== copz1, Coatomer subunit zeta, Xenopus tropicalis [Q28HL1] ==

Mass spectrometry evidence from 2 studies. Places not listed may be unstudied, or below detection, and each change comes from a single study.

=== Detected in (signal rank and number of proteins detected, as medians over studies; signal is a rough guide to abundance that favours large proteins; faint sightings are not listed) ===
* embryo  no. 1000 of 1900 (1 study)
* back skin  no. 1100 of 2100 (1 study)
* toe tip with claw  no. 1400 of 2100 (1 study)
* toe tip  no. 1500 of 2300 (1 study)